# Uncharacterized protein (MSMEG_1066) in Mycolicibacterium smegmatis

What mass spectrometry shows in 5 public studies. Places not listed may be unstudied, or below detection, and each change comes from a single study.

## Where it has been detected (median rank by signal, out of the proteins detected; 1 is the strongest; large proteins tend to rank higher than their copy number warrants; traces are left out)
• cultured cells — #1800 of 3600 (5 studies, 380 to 2400)

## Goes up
• heat shock 45 °C for 3 h vs 37 °C, wild type, in Mycolicibacterium smegmatis MC2 155 cultures grown in 7H9 medium: 1.5× (n=3)

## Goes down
• zinc-limited vs zinc-replete medium, in Mycolicibacterium smegmatis mc2155 wild-type cultures: quantified only in WT zinc-replete (n=3)